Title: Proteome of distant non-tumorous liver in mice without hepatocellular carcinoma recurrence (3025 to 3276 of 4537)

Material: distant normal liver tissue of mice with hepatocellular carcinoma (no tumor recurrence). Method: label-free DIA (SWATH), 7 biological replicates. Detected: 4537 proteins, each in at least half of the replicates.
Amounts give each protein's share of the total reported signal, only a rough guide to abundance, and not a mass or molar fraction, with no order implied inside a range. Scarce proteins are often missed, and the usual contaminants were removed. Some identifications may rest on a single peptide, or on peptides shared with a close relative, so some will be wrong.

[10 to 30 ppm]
Uncharacterized protein (1810009N02Rik) [Q9D927]; C2orf72-like C-terminal domain-containing protein (2810459M11Rik) [B7ZMV2]; Alanine--tRNA ligase, mitochondrial (Aars2) [Q14CH7]; Phospholipid-transporting ATPase ABCA1 (Abca1) [P41233]; ATP-binding cassette sub-family D member 1 (Abcd1) [P48410]; ATP-binding cassette sub-family D member 2 (Abcd2) [Q61285]; Lysophosphatidylserine lipase ABHD12 (Abhd12) [Q99LR1]; Golgi resident protein GCP60 (Acbd3) [Q8BMP6]; Acyl-coenzyme A thioesterase 9, mitochondrial (Acot9) [Q9R0X4]; Actin-like protein 6A (Actl6a) [Q9Z2N8]; AarF domain containing kinase 5 (Adck5) [E0CXW2]; ADP-ribosylhydrolase ARH3 (Adprs) [Q8CG72]; Adenylosuccinate synthetase isozyme 1 (Adss1) [P28650]; AFG1-like ATPase (Afg1l) [Q3V384].
Activator of 90 kDa heat shock protein ATPase homolog 2 (Ahsa2) [Q8N9S3]; AP-3 complex subunit delta-1 (Ap3d1) [O54774]; Apolipoprotein A-V (Apoa5) [Q8C7G5]; DCC-interacting protein 13-alpha (Appl1) [Q8K3H0]; Brefeldin A-inhibited guanine nucleotide-exchange protein 1 (Arfgef1) [G3X9K3]; Beta-arrestin-2 (Arrb2) [Q91YI4]; Arylsulfatase A (Arsa) [P50428]; Isoaspartyl peptidase/L-asparaginase (Asrgl1) [Q8C0M9]; Cyclic AMP-dependent transcription factor ATF-1 (Atf1) [P81269]; V-type proton ATPase 116 kDa subunit a 1 (Atp6v0a1) [Q9Z1G4]; V-type proton ATPase subunit G 1 (Atp6v1g1) [Q9CR51]; Ataxin-10 (Atxn10) [P28658]; Small ribosomal subunit protein mS38 (Aurkaip1) [Q9DCJ7]; BBSome complex member BBS1 (Bbs1) [Q3V3N7].
BRCA2 and CDKN1A-interacting protein (Bccip) [Q9CWI3]; Bridging integrator 2 (Bin2) [D3Z6Q9]; UPF0696 protein C11orf68 homolog (Bles03) [Q8VD62]; BRO1 domain-containing protein BROX (Brox) [Q8K2Q7]; Complement C1s-1 subcomponent (C1s1) [Q8CG14]; Cullin-associated NEDD8-dissociated protein 2 (Cand2) [Q6ZQ73]; Caspase-7 (Casp7) [P97864]; Carbonyl reductase [NADPH] 3 (Cbr3) [Q8K354]; Cell cycle and apoptosis regulator protein 2 (Ccar2) [Q8VDP4]; Macrosialin (Cd68) [P31996]; Translation initiation factor eIF2 assembly protein (Cdc123) [Q8CII2]; Craniofacial development protein 1 (Cfdp1) [O88271]; Chloride channel CLIC-like protein 1 (Clcc1) [Q99LI2]; C-type lectin domain family 4 member G (Clec4g) [Q8BNX1].
Methylosome subunit pICln (Clns1a) [Q61189]; COX assembly mitochondrial protein 2 homolog (Cmc2) [Q8K199]; CCR4-NOT transcription complex subunit 2 (Cnot2) [Q8C5L3]; CCR4-NOT transcription complex subunit 3 (Cnot3) [Q8K0V4]; Coatomer subunit zeta-2 (Copz2) [Q9JHH9]; Quinone oxidoreductase-like protein 1 (Cryzl1) [Q921W4]; Protein C19orf12 homolog (CS012) [Q8WUR0]; Cysteine and glycine-rich protein 2 (Csrp2) [P97314]; Carboxy-terminal domain RNA polymerase II polypeptide A small phosphatase 1 (Ctdsp1) [P58466]; Cathepsin O (Ctso) [Q8BM88]; Cullin-4B (Cul4b) [A2A432]; Cytochrome P450 2C55 (Cyp2c55) [Q9D816]; Cyp4f15 protein (Cytochrome P450, family 4, subfamily f, polypeptide 15) (Cyp4f15) [Q8VCA4]; Disheveled-associated activator of morphogenesis 1 (Daam1) [Q8BPM0].
Disabled homolog 2 (Dab2) [P98078]; Dephospho-CoA kinase domain-containing protein (Dcakd) [Q8BHC4]; Dynactin subunit 1 (Dctn1) [O08788]; Diacylglycerol O-acyltransferase 1 (Dgat1) [Q9Z2A7]; Dihydroorotate dehydrogenase (quinone), mitochondrial (Dhodh) [O35435]; Protein diaphanous homolog 2 (Diaph2) [O70566]; Disco-interacting protein 2 homolog B (Dip2b) [Q3UH60]; DnaJ heat shock protein family (Hsp40) member C13 (Dnajc13) [G3X922]; Dystrobrevin beta (Dtnb) [O70585]; E3 ubiquitin-protein ligase DTX3L (Dtx3l) [Q3UIR3]; Enhancer of mRNA-decapping protein 4 (Edc4) [Q3UJB9]; Ectonucleoside triphosphate diphosphohydrolase 1 (Entpd1) [P55772]; Erbin (Erbin) [Q80TH2]; Epithelial splicing regulatory protein 2 (Esrp2) [Q8K0G8].
Exocyst complex component 5 (Exoc5) [Q3TPX4]; Exocyst complex component 8 (Exoc8) [Q6PGF7]; Coagulation factor V (F5) [O88783]; Protein Noxp20 (Fam114a1) [Q9D281]; FERM, ARHGEF and pleckstrin domain-containing protein 2 (Farp2) [Q91VS8]; Ficolin-1 (Fcn1) [O70165]; Dimethylaniline monooxygenase [N-oxide-forming] 4 (Fmo4) [Q8VHG0]; Glutamine amidotransferase-like class 1 domain-containing protein 1 (Gatd1) [Q8BFQ8]; Alpha-galactosidase A (Gla) [P51569]; Glia maturation factor gamma (Gmfg) [Q9ERL7]; Golgb1 protein (Golgb1) [B2RWW2]; Golgi SNAP receptor complex member 2 (Gosr2) [O35166]; G protein-regulated inducer of neurite outgrowth 3 (Gprin3) [Q8BWS5]; Glycogen synthase kinase-3 beta (Gsk3b) [Q9WV60].
Glutathione S-transferase Mu 4 (Gstm4) [Q8R5I6]; Guanylate kinase (Guk1) [Q64520]; Intracellular hyaluronan-binding protein 4 (Habp4) [Q9JKS5]; HCLS1-associated protein X-1 (Hax1) [O35387]; HBS1-like protein (Hbs1l) [Q69ZS7]; Hematopoietic lineage cell-specific protein (Hcls1) [P49710]; E3 ubiquitin-protein ligase HECTD3 (Hectd3) [Q3U487]; Adenosine 5'-monophosphoramidase HINT3 (Hint3) [Q9CPS6]; Huntingtin-interacting protein 1-related protein (Hip1r) [Q9JKY5]; High mobility group protein B2 (Hmgb2) [P30681]; Heme oxygenase 1 (Hmox1) [P14901]; Heterogeneous nuclear ribonucleoprotein A0 (Hnrnpa0) [Q9CX86]; Heterogeneous nuclear ribonucleoprotein H (Hnrnph1) [O35737]; RRM domain-containing protein (Hnrnpll) [Q3UXJ3].
Serine protease hepsin (Hpn) [O35453]; HCLS1-binding protein 3 (Hs1bp3) [Q3TC93]; Huntingtin-interacting protein K (Hypk) [Q9CR41]; Interferon-activable protein 204 (Ifi204) [P0DOV2]; Interferon-activable protein 205-A (Ifi205a) [Q8CGE8]; Immunoglobulin kappa variable 1-135 (Igkv1-135) [A0A0B4J1H7]; Immunoglobulin kappa variable 5-39 (Igkv5-39) [A0A075B5M7]; Integrin alpha-V (Itgav) [P43406]; Integral membrane protein 2B (Itm2b) [O89051]; Inositol 1,4,5-trisphosphate-gated calcium channel ITPR2 (Itpr2) [Q9Z329]; Protein jagunal homolog 1 (Jagn1) [Q5XKN4]; KN motif and ankyrin repeat domain-containing protein 2 (Kank2) [Q8BX02]; E3 ubiquitin-protein ligase KCMF1 (Kcmf1) [Q80UY2]; BTB/POZ domain-containing protein KCTD12 (Kctd12) [Q6WVG3].
Alpha-ketoglutarate dehydrogenase component 4 (Kgd4) [Q9CQX8]; Kinesin-like protein KIF21A (Kif21a) [Q9QXL2]; Galectin-3 (Lgals3) [P16110]; Leucine-rich repeat flightless-interacting protein 2 (Lrrfip2) [A0A0G2JDR6]; Protein LSM12 (Lsm12) [Q9D0R8]; Lysophospholipase-like protein 1 (Lyplal1) [Q3UFF7]; Mitogen-activated protein kinase 9 (Mapk9) [Q9WTU6]; E3 ubiquitin-protein ligase MARCHF5 (Marchf5) [Q3KNM2]; Methyl-CpG-binding domain protein 2 (Mbd2) [Q9Z2E1]; Cell surface glycoprotein MUC18 (Mcam) [Q8R2Y2]; Calcium uniporter protein, mitochondrial (Mcu) [Q3UMR5]; Methionine aminopeptidase 2 (Metap2) [O08663]; Mitofusin-1 (Mfn1) [Q811U4]; E3 ubiquitin-protein ligase MIB1 (Mib1) [Q80SY4].
Mitochondrial dynamics protein MID51 (Mief1) [Q8BGV8]; Molybdenum cofactor sulfurase (Mocos) [Q14CH1]; Large ribosomal subunit protein bL34m (Mrpl34) [Q99N91]; Monofunctional C1-tetrahydrofolate synthase, mitochondrial (Mthfd1l) [Q3V3R1]; 5-formyltetrahydrofolate cyclo-ligase (EC 6.3.3.2) (Mthfsl) [L7N466]; Mitochondrial transcription rescue factor 1 (Mtres1) [Q9CQF4]; Protein MTSS 1 (Mtss1) [Q8R1S4]; Unconventional myosin-Ie (Myo1e) [E9Q634]; N-terminal amino-acid N(alpha)-acetyltransferase NatA (EC 2.3.1.255) (Naa10) [Q3V4D5]; Nectin-2 (Nectin2) [P32507]; Peptide-N(4)-(N-acetyl-beta-glucosaminyl)asparagine amidase (Ngly1) [Q9JI78]; Neutrophilic granule protein (Ngp) [O08692]; NHL repeat-containing protein 2 (Nhlrc2) [Q8BZW8]; Glycylpeptide N-tetradecanoyltransferase 2 (Nmt2) [O70311].
N-acetylneuraminate lyase (Npl) [Q9DCJ9]; 5'(3')-deoxyribonucleotidase, cytosolic type (Nt5c) [Q9JM14]; Cytosolic 5'-nucleotidase 3A (Nt5c3a) [Q9D020]; Nucleobindin-2 (Nucb2) [P81117]; Bis(5'-nucleosyl)-tetraphosphatase [asymmetrical] (Nudt2) [P56380]; Nuclear mitotic apparatus protein 1 (Numa1) [E9Q7G0]; Nucleoporin NUP35 (Nup35) [Q8R4R6]; ORM1-like protein 1 (Ormdl1) [Q921I0]; N(6)-L-threonylcarbamoyladenine synthase (EC 2.3.1.234) (N6-L-threonylcarbamoyladenine synthase) (Osgep) [A0A0R4J1Y3]; OTU domain-containing protein 4 (Otud4) [B2RRE7]; Ubiquitin thioesterase otulin (Otulin) [Q3UCV8]; Oxidoreductase NAD-binding domain-containing protein 1 (Oxnad1) [Q8VE38]; Polyadenylate-binding protein (PABP) (Pabpc6) [Q9D4E6]; Pantothenate kinase 1 (Pank1) [Q8K4K6].
Protein mono-ADP-ribosyltransferase PARP14 (Parp14) [Q2EMV9]; Phosducin-like protein 3 (Pdcl3) [Q8BVF2]; Peroxisomal membrane protein PEX13 (Pex13) [Q9D0K1]; Serine/threonine-protein phosphatase PGAM5, mitochondrial (Pgam5) [Q8BX10]; Cytoplasmic phosphatidylinositol transfer protein 1 (Pitpnc1) [Q8K4R4]; 85/88 kDa calcium-independent phospholipase A2 (Pla2g6) [P97819]; Pleckstrin homology domain containing, family A member 5 (Plekha5) [A0A0N4SUU0]; Protein PML (Pml) [Q60953]; DNA-directed RNA polymerases I, II, and III subunit RPABC5 (Polr2l) [P62876]; Peptidyl-prolyl cis-trans isomerase-like 1 (Ppil1) [Q9D0W5]; Protein phosphatase 1 regulatory subunit 12A (Ppp1r12a) [Q9DBR7]; Serine/threonine-protein phosphatase 6 regulatory subunit 1 (Ppp6r1) [Q7TSI3]; Proline rich membrane anchor 1 (Prima1) [D6RCX4]; Protein arginine N-methyltransferase 5 (Prmt5) [Q8CIG8].
Phosphoribosyl pyrophosphate synthase-associated protein 2 (Prpsap2) [Q8R574]; Protein PRRC2A (Prrc2a) [Q7TSC1]; Proteasome activator complex subunit 4 (Psme4) [Q5SSW2]; Paraspeckle component 1 (Pspc1) [Q8R326]; Pentatricopeptide repeat-containing protein 2, mitochondrial (Ptcd2) [Q8R3K3]; Phosphatidylinositol 3,4,5-trisphosphate 3-phosphatase and dual-specificity protein phosphatase PTEN (Pten) [O08586]; Prostaglandin reductase 1 (Ptgr1) [Q91YR9]; Receptor-type tyrosine-protein phosphatase alpha (Ptpra) [P18052]; Receptor-type tyrosine-protein phosphatase F (Ptprf) [A2A8L5]; Pumilio homolog 1 (Pum1) [Q80U78]; Histone H4 (Q61667); Probable arginine--tRNA ligase, mitochondrial (Rars2) [Q3U186]; Ribokinase (Rbks) [Q8R1Q9]; RNA-binding protein 10 (Rbm10) [Q99KG3].
Splicing factor 45 (Rbm17) [Q8JZX4]; Retinol dehydrogenase 10 (Rdh10) [Q8VCH7]; Retinol dehydrogenase 13 (Rdh13) [Q8CEE7]; Transcription factor p65 (Rela) [Q04207]; Receptor-interacting serine/threonine-protein kinase 1 (Ripk1) [Q60855]; Protein XRP2 (Rp2) [Q9EPK2]; Ribosomal protein S6 kinase alpha-1 (Rps6ka1) [P18653]; Ras-related GTP-binding protein A (Rraga) [Q80X95]; RWD domain-containing protein 1 (Rwdd1) [Q9CQK7]; Scaffold attachment factor B1 (Safb) [D3YXK2]; Secretory carrier-associated membrane protein 1 (Scamp1) [Q8K021]; Protein SCO2 homolog, mitochondrial (Sco2) [Q8VCL2]; Protein scribble homolog (Scrib) [Q80U72]; N-terminal kinase-like protein (Scyl1) [Q9EQC5].
Stromal cell-derived factor 2-like protein 1 (Sdf2l1) [Q9ESP1]; Sec24b protein (Sec24b) [Q3UDH4]; Septin-10 (Septin10) [Q8C650]; Small EDRK-rich factor 2 (Serf2) [P84102]; Vesicle transport protein SFT2B (Sft2d2) [Q8VD57]; Predicted gene, EG434674 (Solute carrier family 22, member 28) (Slc22a28) [B2RT89]; Mitochondrial adenyl nucleotide antiporter SLC25A24 (Slc25a24) [Q8BMD8]; Zinc transporter 7 (Slc30a7) [Q9JKN1]; Solute carrier organic anion transporter family member 2A1 (Slco2a1) [Q9EPT5]; Sorting nexin-30 (Snx30) [Q8CE50]; Sphingosine kinase 2 (Sphk2) [Q9JIA7]; FACT complex subunit SSRP1 (Ssrp1) [Q08943]; STAM-binding protein (Stambp) [Q9CQ26]; Signal transducer and transcription activator 6 (Stat6) [P52633].
Serine/threonine-protein kinase 25 (Stk25) [Q9Z2W1]; Stathmin (Stmn1) [P54227]; E3 ubiquitin-protein ligase CHIP (Stub1) [Q9WUD1]; Syntaxin-4 (Stx4) [P70452]; Syntaxin-8 (Stx8) [O88983]; FACT complex subunit SPT16 (Supt16h) [Q920B9]; Supervillin (Svil) [Q8K4L3]; Transport and Golgi organization 2 homolog (Tango2) [P54797]; Testis-expressed protein 2 (Tex2) [Q6ZPJ0]; Testis-expressed protein 264 homolog (Tex264) [E9Q137]; Transferrin receptor protein 1 (Tfrc) [Q62351]; Tyrosine 3-monooxygenase (Th) [P24529]; THUMP domain-containing protein 1 (Thumpd1) [Q99J36]; Transmembrane protein 230 (Tmem230) [Q8CIB6].
Proton-transporting V-type ATPase complex assembly regulator TMEM9 (Tmem9) [Q9CR23]; Transmembrane protease serine 6 (Tmprss6) [Q9DBI0]; Tensin-2 (Tns2) [Q8CGB6]; TraB domain-containing protein (Trabd) [Q99JY4]; Trafficking protein particle complex subunit 12 (Trappc12) [Q8K2L8]; Trafficking protein particle complex subunit 2-like protein (Trappc2l) [Q9JME7]; Mitochondrial tRNA-specific 2-thiouridylase 1 (Trmu) [Q9DAT5]; CCA tRNA nucleotidyltransferase 1, mitochondrial (Trnt1) [Q8K1J6]; Tubulin beta-6 chain (Tubb6) [Q922F4]; Terminal uridylyltransferase 7 (Tut7) [Q5BLK4]; UDP-N-acetylhexosamine pyrophosphorylase (Uap1) [Q91YN5]; Ubiquitin-conjugating enzyme E2 H (Ube2h) [P62257]; UBX domain-containing protein 4 (Ubxn4) [Q8VCH8]; Ubiquinol-cytochrome-c reductase complex assembly factor 3 (Uqcc3) [Q8K2T4].
Ubiquitin carboxyl-terminal hydrolase 24 (Usp24) [B1AY13]; Ubiquitin carboxyl-terminal hydrolase 39 (Usp39) [Q3TIX9]; Ubiquitin carboxyl-terminal hydrolase 4 (Usp4) [P35123]; Ubiquitin carboxyl-terminal hydrolase 7 (Usp7) [Q6A4J8]; Vacuolar protein sorting-associated protein 37C (Vps37c) [Q8R105]; Vacuolar protein sorting-associated protein 45 (Vps45) [P97390]; V-set and immunoglobulin domain containing 4 (Vsig4) [F6TUL9]; WASH complex subunit 2 (Washc2) [Q6PGL7]; Exportin-5 (Xpo5) [Q924C1]; X-ray repair cross-complementing protein 5 (Xrcc5) [P27641]; Tyrosine-protein kinase Yes (Yes1) [Q04736]; Palmitoyltransferase ZDHHC19 (Zdhhc19) [Q810M5]; Zinc finger RNA-binding protein (Zfr) [O88532]; Zinc finger protein ZPR1 (Zpr1) [Q62384].